**SLC30A5 Proton-coupled zinc antiporter SLC30A5 in Homo sapiens [Q8TAD4]**

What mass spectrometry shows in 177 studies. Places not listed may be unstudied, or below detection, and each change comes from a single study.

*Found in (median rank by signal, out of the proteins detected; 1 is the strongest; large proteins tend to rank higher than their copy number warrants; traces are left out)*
* blastocyst: rank 1400 of 5800 (1 study)
* K029A cells: rank 2100 of 6600 (1 study)
* SK-MEL-28 cells: rank 3000 of 11000 (1 study)
* U-87 MG cells: rank 1500 of 2500 (1 study)
* hepatic stellate cells: rank 2700 of 6400 (1 study)
* bile duct: rank 2300 of 4600 (1 study)
* MEL202 R625G-DEG cells: rank 3200 of 7900 (1 study)
* proximal tubular epithelial cells: rank 2900 of 6400 (1 study)
* mesangial cells: rank 3000 of 6800 (1 study)
* cultured cancer cells: rank 3400 of 8300 (1 study)
* mammary xenograft tumor (Homo sapiens with Mus musculus): rank 3400 of 8100 (1 study)
* liver sinusoidal endothelial cells: rank 3100 of 6800 (1 study)
* N/TERT-1 keratinocytes: rank 3200 of 6900 (1 study)
* UPMD2 cells: rank 2200 of 3200 (1 study)
* synovial membrane: rank 3300 of 7000 (1 study)
* hepatocytes: rank 2800 of 5100 (1 study)
* OV231 cells: rank 3400 of 7200 (1 study)
* AsPC-1 cells: rank 3300 of 6700 (1 study)
* SK-N-BE(2) cells: rank 3600 of 7600 (1 study)
* CD4+ T cells: rank 3600 of 7700 (1 study)
* A549 cells (Homo sapiens with Influenza A virus): rank 3800 of 8600 (1 study)
* jejunal enterocytes: rank 3300 of 6200 (1 study)
* MV4-11 cells: rank 3800 of 8400 (2 studies, 3100 to 4600)
* differentiated neural progenitor cells: rank 3200 of 5900 (1 study)
* blood platelets: rank 2700 of 4100 (1 study)
* renal proximal tubular epithelial cells (Homo sapiens with BK polyomavirus): rank 3800 of 7500 (1 study)
* dermal fibroblasts: rank 3500 of 6100 (2 studies, 3100 to 3800)
* KM12SM cells: rank 3700 of 6700 (1 study)
* renal proximal tubular epithelial cells: rank 3900 of 7500 (1 study)
* MCF7 and T47D cells: rank 3900 of 7400 (1 study)
* iPSC-derived macrophages: rank 4300 of 9100 (1 study)
* iPSC-derived dopaminergic neurons: rank 4300 of 8800 (1 study)
* kidney: rank 3700 of 6400 (1 study)
* DKFZ-BT40 cells: rank 3500 of 5600 (1 study)
* urothelial cells: rank 4100 of 7500 (1 study)
* THP-1 macrophages: rank 3500 of 5600 (1 study)
* SU.86.86 cells: rank 4200 of 7900 (1 study)
* OVCAR-3 cells: rank 4400 of 8700 (2 studies, 3500 to 5400)
* TIG-3 cells: rank 3900 of 6700 (1 study)
* A549 cells: rank 4300 of 7800 (6 studies, 3300 to 5200)
* jejunal enteroids: rank 4000 of 6700 (1 study)
* HUVEC: rank 4300 of 7900 (2 studies, 4200 to 4500)
* VCaP cells: rank 4100 of 7100 (1 study)
* PSN1 cells: rank 4600 of 8900 (1 study)
* SNU-C5 cells (Homo sapiens with Escherichia coli): rank 4700 of 9100 (1 study)
* urothelial cells (Homo sapiens with BK polyomavirus): rank 4300 of 7500 (1 study)
* fibroblasts (Homo sapiens with Human betaherpesvirus 5): rank 4100 of 6900 (1 study)
* BE(2)-C cells: rank 4300 of 7400 (1 study)
* MCF10A cells: rank 4500 of 8300 (2 studies, 3900 to 5100)
* LM2 cells: rank 4200 of 7100 (1 study)
* fibroblasts: rank 4300 of 7200 (2 studies, 4200 to 4300)
* Huh7 cells: rank 4300 of 7400 (5 studies, 3000 to 7100)
* DKFZ-BT66 cells: rank 3800 of 5700 (1 study)
* A673 cells: rank 4000 of 6300 (1 study)
* Flp-In T-REx 293 cells: rank 4600 of 8300 (1 study)
* LNCaP cells: rank 4100 of 6400 (2 studies)
* SNU-C5 cells: rank 4600 of 8000 (1 study)
* A549 cells (Homo sapiens with Simian adenovirus Y25 with Severe acute respiratory syndrome coronavirus 2): rank 4100 of 6400 (1 study)
* KM12C cells: rank 4200 of 6800 (1 study)
* Huh7 cells (Homo sapiens with Severe acute respiratory syndrome coronavirus 2): rank 4500 of 7600 (1 study)
* Hs 578T cells: rank 3900 of 5800 (1 study)
* peripheral blood leukemia cells: rank 3800 of 5500 (1 study)
* tumor pericytes: rank 3900 of 5600 (1 study)
* ARPE-19 cells: rank 4700 of 8300 (1 study)
* Calu-3 cells: rank 4500 of 7400 (2 studies, 4100 to 4900)
* H441 cells: rank 4500 of 7600 (1 study)
* valve interstitial cells: rank 4600 of 7600 (1 study)
* NB1 cells: rank 4800 of 8300 (2 studies, 4400 to 5200)
* A375 cells: rank 4700 of 8000 (5 studies, 2300 to 5000)
* organotypic epidermis: rank 4300 of 6700 (1 study)
* SH-SY5Y cells: rank 5100 of 9400 (4 studies, 4900 to 6400)
* TT cells: rank 4800 of 8100 (1 study)
* MDA-MB-231 cells: rank 5100 of 9400 (3 studies, 3900 to 5700)
* Ramos cells: rank 4300 of 6600 (1 study)
* K562 cells: rank 4700 of 7700 (7 studies, 2500 to 5300)
* iPSC-derived neuronal cells: rank 4700 of 7600 (1 study)
* MIA PaCa-2 cells: rank 4400 of 6800 (3 studies, 4000 to 5900)
* Huh7 cells (Homo sapiens with MERS coronavirus): rank 4400 of 6900 (1 study)
* SUM159PT cells: rank 4300 of 6400 (1 study)
* cervical squamous cell carcinoma cells: rank 4300 of 6300 (1 study)
* microglia: rank 4600 of 7200 (1 study)
* 293T cells: rank 4700 of 7600 (1 study)
* HEK293 Flp-In cells: rank 5000 of 8400 (1 study)
* A431 cells: rank 4800 of 7900 (1 study)
* MCF-7 cells: rank 4800 of 7800 (10 studies, middle half 4300 to 5100)
* SW480 cells: rank 4500 of 6900 (1 study)
* articular chondrocytes: rank 4700 of 7200 (1 study)
* Calu-3 cells (Homo sapiens with Severe acute respiratory syndrome coronavirus 2): rank 4700 of 7400 (3 studies, 4400 to 5000)
* 293T cells (Homo sapiens with Severe acute respiratory syndrome coronavirus 2): rank 4800 of 7600 (1 study)
* Merkel cell carcinoma xenograft tumor (Homo sapiens with Mus musculus): rank 5700 of 11000 (1 study)
* BT-20 cells: rank 5000 of 8100 (1 study)
* SK-MEL-2 cells: rank 5000 of 8000 (1 study)
* U2OS cells: rank 4900 of 7700 (4 studies, 2500 to 6100)
* HFFF-TERT fibroblasts (Homo sapiens with human cytomegalovirus): rank 4700 of 7300 (1 study)
* Caco-2 cells: rank 4800 of 7400 (1 study)
* bone marrow mesenchymal stem cells: rank 4700 of 7100 (1 study)
* SW1463 cells: rank 5200 of 8600 (1 study)
* NCI-H2030 cells: rank 5000 of 7900 (1 study)
* H460 cells: rank 4500 of 6500 (1 study)
* Caco-2 cells (Homo sapiens with Severe acute respiratory syndrome coronavirus 2): rank 4800 of 7400 (1 study)
* MEG-01 cells: rank 4800 of 7400 (1 study)
* LPS141 cells: rank 5100 of 8200 (1 study)
* OV81.2 cells: rank 4800 of 7200 (1 study)
* IMR-90 cells: rank 4900 of 7500 (1 study)
* SW620 cells: rank 4700 of 6800 (1 study)
* HT-1080 cells: rank 5300 of 8500 (2 studies, 4800 to 5800)
* D283 Med cells: rank 5600 of 9600 (1 study)
* HEK293T cells: rank 5100 of 7700 (4 studies, 3300 to 6000)
* lentoid bodies: rank 5400 of 8700 (1 study)
* BLM cells: rank 5100 of 7700 (1 study)
* SW1990 cells: rank 4900 of 7000 (1 study)
* osteoblasts: rank 4900 of 7100 (1 study)
* HepG2 cells: rank 5300 of 8300 (4 studies, 1900 to 5800)
* lymphoma cell lines: rank 5600 of 9100 (1 study)
* KYSE-270 cells: rank 5300 of 8300 (1 study)
* Ewing sarcoma cells: rank 5000 of 7300 (1 study)
* cerebral organoids: rank 5200 of 7800 (1 study)
* iPSC-derived cardiomyocytes: rank 5500 of 8600 (2 studies, 3300 to 7700)
* HEK293 cells: rank 5400 of 8200 (10 studies, middle half 4400 to 5600)
* HCT116 cells: rank 5300 of 7800 (3 studies, 3700 to 5400)
* pancreatic tumor: rank 5300 of 7600 (1 study)
* embryonic stem cells: rank 5700 of 9000 (3 studies, 5000 to 6700)
* foreskin fibroblasts: rank 5700 of 9000 (1 study)
* MDA-MB-468 cells: rank 6300 of 11000 (1 study)
* Flp-In 293 cells: rank 5300 of 7700 (1 study)
* NCI-H1975 cells: rank 5400 of 7900 (1 study)
* iPSC-derived neural cells: rank 5600 of 8300 (1 study)
* trophectoderm-like cells: rank 5800 of 8600 (1 study)
* T-REx-293 cells: rank 5900 of 8900 (1 study)
* NCI-H660 cells: rank 6000 of 9500 (1 study)
* LS180 cells: rank 6500 of 11000 (1 study)
* PANC-1 cells: rank 5800 of 8500 (2 studies)
* COR-L24 cells: rank 5900 of 8500 (1 study)
* lung: rank 6400 of 9800 (2 studies, 5800 to 7000)
* embryoid bodies: rank 6300 of 9000 (1 study)
* kidney tubular epithelial cells: rank 6400 of 9200 (1 study)
* 1321N1 cells: rank 7200 of 11000 (1 study)

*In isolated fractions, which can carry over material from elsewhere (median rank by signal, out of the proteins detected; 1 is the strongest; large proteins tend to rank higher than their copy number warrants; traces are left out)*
* metastatic melanoma tissue, extracellular vesicles: rank 800 of 6000 (1 study)
* A549 cells, early endosomes (Homo sapiens with Influenza A virus): rank 1200 of 7400 (1 study)
* RPE1 cells, chromatin: rank 1200 of 4600 (1 study)
* foreskin fibroblasts, nucleus: rank 1300 of 4500 (1 study)
* SK-N-BE(2)-C cells, plasma membrane: rank 1400 of 4900 (1 study)
* glioblastoma cells, mitochondria-associated membranes: rank 2000 of 7500 (1 study)

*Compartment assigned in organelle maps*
* Golgi apparatus, including endosome and lysosome: HCC827 cells, MCF7 cells, NCI-H322 cells, U251 cells
* golgi apparatus: HEK293 cells, SGBS adipocytes

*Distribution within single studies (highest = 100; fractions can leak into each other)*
* HCC1419 cells 100, MCF7 cells 61, T47D cells 61, BT-20 cells 55, down to SUM149PT cells 33
* SU.86.86 cells 100, TT cells 74, KYSE-270 cells 49, COR-L24 cells 42
* HuH-1 cells 100, SNU-387 cells 5, PLC/PRF/5 cells 4, SNU-182 cells 3, down to HuH-6 cells 1
* AsPC-1 cells 100, SW1990 cells 32, HPAC cells 17, Panc 10.05 cells 13, down to PANC-1 cells 8
* HuH-1 cells 100, SNU-387 cells 5, PLC/PRF/5 cells 4, SNU-182 cells 3, down to Huh-6 cells 1
* fractions of HEK293T cells: REEP5-positive ER membrane vesicles 100, microsomes 53, whole 45
* fractions of MDA-MB-231 cells: motile vesicles 100, large extracellular vesicles 56, blebbisomes 35, small extracellular vesicles 15

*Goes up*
* surgically resected breast tissue from patients with triple-negative breast cancer | triple-negative breast tumor vs matched adjacent non-tumor tissue | 2.2x (n=9)
* brain microvessels isolated from post-mortem human cortex | development group (neonates and infants) vs children and adults | 1.9x (n=10)
* human HEK293T cells | chronic heat stress 39 °C for 4 days vs 37 °C, Hsp90α knockout | 1.6x (n=3)
* human HEK293T cells | chronic heat stress 39 °C for 4 days vs 37 °C, Hsp90β knockout | 1.6x (n=3)
* human HMC3 microglial cells | Torin2 (24 h) vs DMSO | 2.5x (n=3)
* proliferative early-passage human IMR90 lung fibroblasts | Inflachromene (5 days) vs untreated | 1.6x (n=3)
* human iPSC-derived cardiomyocytes | day 60 vs day 5 of maturation, cTnC D65A mutant | 4x (n=3)
* human induced pluripotent stem cells differentiated into keratinocytes in culture | day 17 of differentiation vs day 0 | 1.9x (n=5)
* human Ff-I01 iPSCs differentiated into hepatocyte-like cells in 2D culture | day 7 of differentiation vs day 0 iPSCs | 1.3x (n=3)
* human Ff-I01 iPSCs differentiated into hepatocyte-like cells in 2D culture | day 9 of differentiation vs day 0 iPSCs | 1.5x (n=3)
* human Ff-I01 iPSCs differentiated into hepatocyte-like cells in 2D culture | day 11 of differentiation vs day 0 iPSCs | 2x (n=3)
* human Ff-I01 iPSCs differentiated into hepatocyte-like cells in 2D culture | day 13 of differentiation vs day 0 iPSCs | 3.3x (n=3); this study has 2 more such comparisons
* lysosomes isolated by Lyso-IP from human K562 CRISPRi cells (total lysosomal extract) | ATP6V1E1 knockdown vs non-targeting control | 1.4x (n=3)
* human LNCaP cells | compound T (48 h) vs DMSO | 2x (n=3)
* human pancreatic ductal adenocarcinoma cells | JWJ-01-306 (5 days) vs DMSO | 1.8x (n=3)
* human pancreatic ductal adenocarcinoma cells | sotorasib plus JWJ-01-306 vs sotorasib alone (5 days) | 1.6x (n=3)
* human PaTu-8902 pancreatic cancer cells | 5 uM brequinar (7 days) vs DMSO | 1.4x (n=3)
* human SUM159 breast cancer cells | MZ1-resistant vs parental | 2.2x (n=4)
* human SW1222 colorectal cancer cells | hypoxia vs normoxia, both at pH 7.4 | 3.6x (n=3)
* PMA-differentiated human THP-1 macrophages vs human THP-1 cells | PMA-differentiated M0 macrophages vs undifferentiated THP-1 monocytes | 2.4x (n=3)

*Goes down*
* human LM3 hepatocellular carcinoma cells | MALAT1 knockdown vs negative control | quantified only in control (n=3)
* human SK-N-BE2 neuroblastoma cells expressing Cas9 | MPP8 knockout vs non-targeting control | quantified only in NTC control (n=3)

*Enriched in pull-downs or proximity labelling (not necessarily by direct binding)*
* anti-HA pull-downs from human cultured cells arrested in mitosis with nocodazole and treated with BI-2536 | PLK1-3HA pull-down vs control pull-down | 30x (n=6)
* neutravidin pull-downs of clicked probe-labeled proteins from human epithelial cancer cells | x-alk-IAA probe with UV vs DMSO vehicle | quantified only in x-alk-IAA UV (n=4)
* neutravidin pull-downs of clicked probe-labeled proteins from human epithelial cancer cells | x-alk-IAA probe with UV vs without UV | quantified only in x-alk-IAA UV (n=4)
* BirA*-FLAG bait BioID streptavidin pull-downs from human Flp-In T-REx 293 cells | Kir2.1 Δ314-315 mutant BioID vs transmembrane control BioID | 4x (n=3)
* streptavidin pull-downs of biotinylated proteins from human Flp-In T-REx 293 cells expressing TurboID fusions | TurboID-TMEM192 vs cytosolic TurboID-NES, both after starvation and replenishment | quantified only in TMEM192 replenished (n=3)
* lysosome immunoprecipitations from human 293T cells expressing tagged TMEM192 | TMEM192-3xHA vs TMEM192-2xFLAG IP, in parental cells | quantified only in PAR HA LysoIP (n=4)
* anti-GFP BiCAP pull-downs from human HEK293T cells co-expressing V1 and V2 constructs | FAM134B BiCAP pull-down vs control vector pull-down | quantified only in FAM134B (n=3)
* anti-GFP BiCAP pull-downs from human HEK293T cells co-expressing V1 and V2 constructs | FAM134B BiCAP pull-down vs control vector pull-down, both with Torin 1 | quantified only in FAM134B Torin (n=3)
* GFP-Trap pull-downs from lentivirally transduced human HUVECs | mEGFP-SEC22B pull-down vs mEGFP alone pull-down | quantified only in SEC22B-GFP (n=3)
* streptavidin pull-downs of biotinylated proteins from human MRC-5/hTERT lung fibroblasts expressing TurboID fusions | IFNAR1-TurboID vs Lyn11-GFP-TurboID, both with IFN-α2 for 60 min | quantified only in IFNAR1 60 min (n=3)
* BioID proximity-labelled proteins from human T-REx HEK293 cells | Env BioID vs negative control | 8.7x (n=4)
* BioID proximity-labelled proteins from human T-REx HEK293 cells | NS4A BioID vs negative control | 7.1x (n=4)
* streptavidin pull-downs of biotinylated proteins from human umbilical vein endothelial cells (HUVEC) | Rab27a-APEX2 pull-down vs NES-APEX2 pull-down | 3.2x (n=3)
* streptavidin pull-downs of biotinylated proteins from human umbilical vein endothelial cells (HUVEC) | Rab3b-APEX2 pull-down vs NES-APEX2 pull-down | 6.7x (n=3)

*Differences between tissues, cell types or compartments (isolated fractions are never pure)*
* Homo sapiens A549 cells | late vs early endosomes, infected without amphotericin B | 2.8x lower (n=3)
* Homo sapiens CD4+ T cells | membrane/organelle fraction vs cytosol, resting cells | 3.1x higher (n=3)
* Homo sapiens foreskin fibroblasts | nuclear vs cytoplasmic fraction, mock-infected | 10x higher (n=3)
* extracellular vesicles from human MDA-MB-231 breast cancer cells | MoVes vs small EVs | 6.1x higher (n=3)